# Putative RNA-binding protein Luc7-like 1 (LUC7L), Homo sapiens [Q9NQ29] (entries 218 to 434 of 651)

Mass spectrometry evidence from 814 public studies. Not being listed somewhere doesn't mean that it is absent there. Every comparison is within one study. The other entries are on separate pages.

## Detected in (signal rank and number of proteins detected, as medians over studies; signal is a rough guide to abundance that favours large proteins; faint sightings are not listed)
- A549 cells (Homo sapiens with Influenza A virus) | rank 2600 of 7100 (4 studies, 1900 to 3000)
- SUM159PT cells | rank 2400 of 6000 (4 studies, 880 to 3500)
- liver sinusoidal endothelial cells | rank 2600 of 6800 (1 study)
- HMy2.C1R cells | rank 2700 of 7700 (1 study)
- A549-ACE2 cells | rank 2300 of 5700 (3 studies, 1800 to 3100)
- Ewing sarcoma xenograft tumors (Homo sapiens with Mus musculus) | rank 2300 of 5600 (1 study)
- foreskin fibroblasts | rank 2700 of 7200 (1 study)
- coronary artery endothelial cells | rank 2000 of 3900 (2 studies, 1300 to 2600)
- SD-1 cells | rank 2400 of 5700 (1 study)
- RCC4 cells | rank 2500 of 6300 (1 study)
- KMS-34 cells | rank 2100 of 4700 (1 study)
- KBM-7 cells | rank 2700 of 7500 (1 study)
- aortic endothelial cells | rank 2900 of 8600 (1 study)
- HFFF-TERT fibroblasts (Homo sapiens with human cytomegalovirus) | rank 2400 of 5800 (1 study)
- HUVEC | rank 2600 of 6500 (5 studies, 1500 to 3200)
- A549-ACE2 cells (Homo sapiens with Severe acute respiratory syndrome-related coronavirus) | rank 2400 of 5700 (1 study)
- A549 cells (Homo sapiens with Severe acute respiratory syndrome coronavirus 2) | rank 2100 of 4500 (3 studies, 1400 to 3100)
- cerebellum | rank 2000 of 3900 (1 study)
- SeAx cells | rank 1900 of 3500 (1 study)
- proximal tubular epithelial cells | rank 2500 of 6400 (1 study)
- internal thoracic artery endothelial cells | rank 1700 of 3000 (1 study)
- ACH-3P cells | rank 1600 of 2600 (1 study)
- Ishikawa cells | rank 2300 of 5400 (2 studies, 2100 to 2500)
- KM12L4a cells | rank 2400 of 5600 (1 study)
- iPSC-derived astrocytes | rank 2600 of 6800 (2 studies, 1900 to 3400)
- 92-1 cells | rank 1700 of 2900 (1 study)
- iPSC-derived cardiomyocytes | rank 2600 of 6500 (3 studies, 1400 to 2700)
- 293T cells (Homo sapiens with Severe acute respiratory syndrome coronavirus 2) | rank 2800 of 7600 (1 study)
- HMEC-1 cells | rank 1900 of 3300 (1 study)
- H1792 cells | rank 1700 of 2900 (1 study)
- SF188 cells | rank 1700 of 2800 (1 study)
- MIA PaCa-2 cells | rank 2500 of 6100 (6 studies, 1500 to 3600)
- luminal progenitor cells | rank 2500 of 5800 (1 study)
- bone marrow plasma cells | rank 2000 of 3900 (1 study)
- UT-7 cells | rank 2500 of 5900 (1 study)
- U-87 MG cells | rank 2900 of 7900 (2 studies, 2600 to 3200)
- OCI-AML5 cells | rank 2500 of 5900 (1 study)
- patient-derived tumoroids | rank 2700 of 6600 (1 study)
- kidney endothelial cells | rank 3000 of 8500 (1 study)
- urothelial tumor cells | rank 2000 of 3700 (1 study)
- HepG2 cells | rank 2600 of 6200 (19 studies, middle half 2000 to 2800)
- HFFF-TERT fibroblasts (Homo sapiens with Vaccinia virus) | rank 2700 of 6900 (2 studies, 2400 to 3100)
- myotubes | rank 2300 of 4800 (1 study)
- 293T cells | rank 2400 of 5400 (2 studies, 2100 to 2800)
- HEL92.1.7 cells | rank 2500 of 5800 (1 study)
- Huh-7 Lunet cells | rank 1700 of 2700 (1 study)
- NCI-H292 cells | rank 2600 of 6000 (1 study)
- Huh7 cells | rank 2900 of 7400 (9 studies, middle half 1900 to 3500)
- HFFF-TERT fibroblasts | rank 2800 of 6900 (2 studies, 2500 to 3100)
- iPS cells | rank 2100 of 3800 (4 studies, 1300 to 2300)
- RH36 cells | rank 2200 of 4300 (1 study)
- RC-K8 cells | rank 3000 of 7800 (1 study)
- DU145 cells | rank 2600 of 6200 (2 studies, 2500 to 2800)
- MDA-MB-468 cells | rank 2500 of 5600 (3 studies, 1800 to 5000)
- SK-N-BE(2)-C cells | rank 2300 of 4700 (1 study)
- BLM cells | rank 3000 of 7700 (1 study)
- iPSC-derived astrocytes (Homo sapiens with JC polyomavirus) | rank 2900 of 7600 (1 study)
- OCI-AML2 cells | rank 2400 of 5200 (2 studies, 2400 to 2500)
- LPS141 cells | rank 2800 of 6600 (1 study)
- LS174T cells | rank 2300 of 4700 (2 studies, 2300 to 2400)
- SKOV3-IP1 cells | rank 2700 of 6300 (1 study)
- HUVEC-CS cells | rank 2600 of 5900 (1 study)
- cultured cancer cells | rank 3100 of 8300 (1 study)
- endothelial colony forming cells | rank 3100 of 8300 (1 study)
- ERα-CALUX cells | rank 2400 of 4700 (1 study)
- iPSC-derived dopaminergic neurons | rank 3300 of 8800 (1 study)
- Patu-T cells | rank 1800 of 2800 (1 study)
- C-28/I2 cells | rank 2200 of 3800 (1 study)
- U937 cells | rank 2700 of 5800 (5 studies, 1900 to 3400)
- HT-1080 cells | rank 2500 of 5000 (5 studies, 1300 to 3300)
- HEK293A cells | rank 2300 of 4400 (1 study)
- EOL-1 cells | rank 2700 of 5900 (1 study)
- OCI-AML3 cells | rank 2500 of 5200 (2 studies, 1800 to 3200)
- NCI-H1650 cells | rank 2000 of 3300 (1 study)
- stem cell-derived cardiomyocyte aggregates | rank 2200 of 4000 (1 study)
- RPMI-8226 cells | rank 2800 of 6200 (2 studies, 2700 to 2800)
- NCI-H838 cells | rank 2000 of 3100 (1 study)
- SiHa cells (Homo sapiens with Human papillomavirus type 16) | rank 2200 of 3900 (1 study)
- SK-MEL-28 cells | rank 3700 of 11000 (1 study)
- LM2 cells | rank 3100 of 7400 (1 study)
- activated CD4+ T cells | rank 2100 of 3400 (1 study)
- frontal lobe | rank 1900 of 3000 (1 study)
- lung endothelial cells | rank 3300 of 8500 (1 study)
- PC-3 cells | rank 3100 of 7500 (5 studies, 2300 to 4100)
- monocyte-derived macrophages | rank 2800 of 6300 (2 studies, 2000 to 3700)
- pluripotent stem cell-derived neurons | rank 2300 of 4100 (1 study)
- Kasumi-1 cells | rank 2400 of 4500 (3 studies, 1600 to 3200)
- NCI-H2030 cells | rank 3200 of 7900 (1 study)
- T47D cells | rank 2700 of 5700 (4 studies, 2400 to 3200)
- SW480 and SW620 cells | rank 2200 of 3700 (1 study)
- 2102Ep cells | rank 2000 of 3200 (1 study)
- H4 cells | rank 2600 of 5100 (1 study)
- HSC-6 cells | rank 2100 of 3200 (1 study)
- ChiPS4 cells | rank 2300 of 3900 (1 study)
- cardiac endothelial cells | rank 3300 of 8400 (1 study)
- choroid plexus organoids | rank 2900 of 6300 (1 study)
- LP-1 cells | rank 3300 of 8100 (1 study)
- low-grade serous ovarian carcinoma cell lines | rank 2700 of 5500 (1 study)
- pericytes (Homo sapiens with Severe acute respiratory syndrome coronavirus 2) | rank 2900 of 6500 (1 study)
- endothelial cells | rank 2400 of 4300 (1 study)
- CCRF-CEM cells | rank 2200 of 3600 (1 study)
- A549 cells (Homo sapiens with Simian adenovirus Y25 with Severe acute respiratory syndrome coronavirus 2) | rank 2900 of 6400 (1 study)
- kidney tubules | rank 2600 of 5000 (1 study)
- CHME3 cells | rank 2300 of 3800 (1 study)
- metastatic pancreatic ductal adenocarcinoma tumor | rank 3100 of 7000 (1 study)
- prefrontal cortex | rank 3400 of 8500 (1 study)
- skin tumor | rank 3000 of 6500 (1 study)
- iPSC-derived retinal pigment epithelium | rank 3200 of 7600 (1 study)
- iPSC-derived podocytes | rank 2200 of 3400 (1 study)
- 22Rv1 cells | rank 2900 of 6000 (5 studies, 2200 to 3300)
- BT40 cells | rank 2500 of 4600 (1 study)
- ML-2 cells | rank 2800 of 5800 (1 study)
- cortical organoids | rank 2600 of 4900 (4 studies, 2000 to 4200)
- cultured breast cell line | rank 3100 of 6900 (1 study)
- DAOY cells | rank 2900 of 5900 (2 studies, 2700 to 3100)
- kidney organoids | rank 2400 of 3800 (2 studies, 2300 to 2400)
- ECRF24 cells | rank 2200 of 3300 (1 study)
- CD34+ hematopoietic stem/progenitor cells | rank 3200 of 7000 (1 study)
- dentate gyrus | rank 2700 of 4900 (1 study)
- pericytes (Homo sapiens with Human immunodeficiency virus 1 with Severe acute respiratory syndrome coronavirus 2) | rank 3100 of 6500 (1 study)
- colorectal adenoma | rank 3000 of 6300 (2 studies, 1500 to 4500)
- ALL-SIL cells | rank 2200 of 3300 (1 study)
- ARPE-19 cells | rank 3500 of 8300 (1 study)
- iPSC-derived cardioids | rank 2600 of 4600 (1 study)
- liver endothelial cells | rank 3600 of 8400 (1 study)
- MEL202 R625G-DEG cells | rank 3500 of 7900 (1 study)
- WM239A cells | rank 3300 of 7200 (1 study)
- Caki-2 cells | rank 2200 of 3300 (1 study)
- AMO-1 cells | rank 2500 of 3900 (2 studies, 1300 to 3600)
- SKM-1 cells | rank 3000 of 6000 (1 study)
- MOLT-16 cells | rank 2300 of 3400 (1 study)
- ACHN cells | rank 2300 of 3400 (1 study)
- Calu-3 cells | rank 3400 of 7400 (2 studies, 2900 to 3900)
- blood outgrowth endothelial cells | rank 3600 of 8300 (1 study)
- peripheral blood leukemia cells | rank 3000 of 5600 (3 studies, 2900 to 3200)
- SK-MEL-239 cells | rank 2700 of 4700 (1 study)
- kidney tubular epithelial cells | rank 3800 of 9200 (1 study)
- NCI-H1975 cells | rank 3500 of 7900 (1 study)
- RS4;11 cells | rank 3000 of 5800 (1 study)
- SIG-M5 cells | rank 3000 of 5800 (1 study)
- stem cell-derived cerebral organoids | rank 3000 of 5600 (1 study)
- TT cells | rank 3600 of 8100 (1 study)
- IGROV1 cells | rank 2900 of 5200 (1 study)
- Huh7 cells (Homo sapiens with Severe acute respiratory syndrome coronavirus 2) | rank 3100 of 5900 (2 studies, 2700 to 3400)
- occipital cortex | rank 2500 of 3800 (1 study)
- cancer-associated fibroblasts | rank 3300 of 6700 (2 studies, 3200 to 3400)
- thoracic aorta | rank 3300 of 6800 (1 study)
- peripheral blood leukocytes | rank 2600 of 4100 (1 study)
- KARPAS-45 cells | rank 2300 of 3400 (1 study)
- SK-BR-3 cells | rank 3000 of 5700 (2 studies, 2600 to 3500)
- PL-21 cells | rank 3100 of 5700 (1 study)
- glioblastoma cells | rank 3300 of 6800 (4 studies, 2200 to 3900)
- keratinocytes | rank 2800 of 4600 (2 studies, 2500 to 3000)
- HPAC cells | rank 3200 of 6100 (1 study)
- colorectal tumor | rank 3700 of 8000 (2 studies, 3200 to 4100)
- mammary epithelial and breast cancer cell lines | rank 2700 of 4300 (1 study)
- bladder cancer cell lines | rank 2900 of 4900 (1 study)
- MM.1S cells | rank 3500 of 6900 (4 studies, 3200 to 5800)
- acute myeloid leukemia cells | rank 2700 of 4300 (1 study)
- N/TERT keratinocytes | rank 2800 of 4700 (1 study)
- H441 cells | rank 3700 of 7700 (2 studies, 3200 to 4100)
- astrocytes | rank 2600 of 4000 (2 studies, 1500 to 3800)
- AML cells | rank 3200 of 5800 (4 studies, 1300 to 3900)
- iPSC-derived myoblasts | rank 3200 of 5700 (1 study)
- gingival fibroblasts (Homo sapiens with Human alphaherpesvirus 1) | rank 3000 of 5200 (1 study)
- HBEC3-KT cells | rank 2900 of 4600 (1 study)
- lung | rank 4000 of 8800 (3 studies, 2800 to 4000)
- iPSC-derived macrophages | rank 3600 of 7200 (2 studies, 3100 to 4200)
- HPNE cells | rank 3000 of 4900 (1 study)
- MM6 cells | rank 3300 of 5900 (1 study)
- DKFZ-BT40 cells | rank 3200 of 5600 (1 study)
- THP-1 macrophages | rank 3100 of 5200 (4 studies, 2700 to 4000)
- SaOS-2 cells | rank 3600 of 7000 (1 study)
- SW1990 cells | rank 3600 of 7000 (1 study)
- induced hepatocytes | rank 3300 of 5900 (1 study)
- LGG275 astrocytoma cells | rank 3100 of 5300 (1 study)
- colorectal cancer organoids | rank 3400 of 6300 (2 studies, 3200 to 3600)
- skin organoid epidermis | rank 3600 of 7100 (1 study)
- monocytes | rank 2700 of 3900 (1 study)
- A549 cells (Homo sapiens with Influenza B virus) | rank 3200 of 5300 (1 study)
- CD8+ CAR-T cells | rank 3500 of 6400 (1 study)
- SU.86.86 cells | rank 3900 of 7900 (1 study)
- OE33 cells | rank 3000 of 4600 (2 studies, 2400 to 3600)
- BT-549 cells | rank 3400 of 5900 (4 studies, 1300 to 3900)
- entorhinal cortex | rank 3100 of 4800 (1 study)
- naive T cells | rank 3300 of 5400 (1 study)
- LS1034 cells | rank 3900 of 7900 (1 study)
- Ramos cells | rank 3700 of 6800 (1 study)
- OPM-2 cells | rank 4000 of 8100 (1 study)
- Calu-3 cells (Homo sapiens with Severe acute respiratory syndrome coronavirus 2) | rank 3800 of 7400 (3 studies, 2700 to 3900)
- KYSE-270 cells | rank 4100 of 8300 (1 study)
- kidney | rank 3600 of 6400 (1 study)
- tumor | rank 3500 of 6200 (1 study)
- N/TERT-1 keratinocytes | rank 3700 of 6900 (1 study)
- fibroblasts (Homo sapiens with human cytomegalovirus) | rank 3600 of 6600 (1 study)
- Mono-Mac-6 cells | rank 3500 of 6000 (1 study)
- Hs 578T cells | rank 3400 of 5600 (2 studies, 3000 to 3800)
- OCI-Ly1 cells | rank 4000 of 7900 (1 study)
- RPE-1 cells | rank 3100 of 4600 (1 study)
- mesenchymal stem cells | rank 3800 of 6900 (2 studies, 3400 to 4200)
- HepAD38 cells | rank 3000 of 4400 (1 study)
- enteroids | rank 3600 of 6300 (1 study)
- GAMG cells | rank 3800 of 7000 (2 studies, 3400 to 4300)
- NB4 cells | rank 3600 of 6000 (1 study)
- valve interstitial cells | rank 4000 of 7600 (1 study)
- pericytes | rank 3700 of 6500 (1 study)
- astrocytes (Homo sapiens with Human immunodeficiency virus 1 with Severe acute respiratory syndrome coronavirus 2) | rank 3400 of 5600 (1 study)
- articular chondrocytes | rank 3900 of 7200 (1 study)
- peripheral blood AML blasts | rank 3400 of 5500 (1 study)
- NCI-H1568 cells | rank 3900 of 7200 (1 study)
- THP-1 cells (Homo sapiens with Semliki Forest virus) | rank 3300 of 4900 (1 study)
- THP-1 macrophages (Homo sapiens with Vaccinia virus) | rank 4000 of 7200 (1 study)
- astrocytes (Homo sapiens with Severe acute respiratory syndrome coronavirus 2) | rank 3500 of 5600 (1 study)
- LNCaP cells | rank 3700 of 6300 (4 studies, 2600 to 4100)
- iPSC-derived endothelial cells | rank 3900 of 6700 (1 study)
- AML blasts | rank 3400 of 5000 (1 study)
- CD4+CCR6+ T cells | rank 3400 of 5000 (1 study)